Title: Gasterosteus aculeatus G3PUF6 Sushi domain-containing protein

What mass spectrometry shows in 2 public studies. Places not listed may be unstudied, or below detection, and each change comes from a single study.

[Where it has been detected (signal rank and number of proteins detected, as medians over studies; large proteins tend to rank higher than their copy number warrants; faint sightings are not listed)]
body cavity fluid; no. 26 of 150 (1 study)
body cavity fluid (Gasterosteus aculeatus with Schistocephalus solidus); no. 37 of 180 (1 study)
liver; no. 310 of 710 (1 study)